Pseudomonas putida PP_4949 Peptidase, TldD/PmbA family

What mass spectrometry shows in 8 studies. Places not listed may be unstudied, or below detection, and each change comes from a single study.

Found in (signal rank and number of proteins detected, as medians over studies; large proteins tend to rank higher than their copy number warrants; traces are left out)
  cultured cells | rank 1200 of 2100 (7 studies, 940 to 1400)

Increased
  acetate vs glucose as carbon source, in Pseudomonas putida KT2440 wild-type strain cultures: 2.1× (n=3)
  CRISPRi PP_0368+PP_0528+PP_0812 vs control strain, in Pseudomonas putida KT2440 CRISPRi strains engineered for isoprenol production: 1.9× (n=3)
  CRISPRi PP_0368+PP_0751+PP_0812+PP_0815 vs control strain, in Pseudomonas putida KT2440 CRISPRi strains engineered for isoprenol production: 1.9× (n=3)
  CRISPRi PP_0368+PP_0812+PP_4189 vs control strain, in Pseudomonas putida KT2440 CRISPRi strains engineered for isoprenol production: 1.8× (n=3)
  CRISPRi PP_0751+PP_0815+PP_4189 vs control strain, in Pseudomonas putida KT2440 CRISPRi strains engineered for isoprenol production: 1.9× (n=3); this study has 4 more such comparisons

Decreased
  p-coumarate added to D-alanine and L-malate vs D-alanine and L-malate alone, in engineered Pseudomonas putida KT2440 strain grown in M9 minimal medium: 2× (n=3)